DDB1 and CUL4 associated factor 7 (DCAF7) in Bos taurus

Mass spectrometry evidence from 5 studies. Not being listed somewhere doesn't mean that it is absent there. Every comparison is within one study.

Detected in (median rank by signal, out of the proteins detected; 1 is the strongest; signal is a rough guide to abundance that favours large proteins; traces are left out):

- myoblasts; #700 of 4800 (1 study)
- sperm; #1100 of 2100 (2 studies, 1000 to 1200)
- submandibular gland; #2100 of 3100 (1 study)

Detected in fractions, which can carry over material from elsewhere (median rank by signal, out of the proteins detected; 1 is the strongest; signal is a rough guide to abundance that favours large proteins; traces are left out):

- endometrium, decellularized extracellular matrix; #410 of 1900 (1 study)
- oviduct, decellularized extracellular matrix; #460 of 2500 (1 study)

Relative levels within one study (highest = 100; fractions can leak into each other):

- endometrium decellularized extracellular matrix 100, oviduct decellularized extracellular matrix 87, ovarian cortex decellularized extracellular matrix 64, ovarian medulla decellularized extracellular matrix 43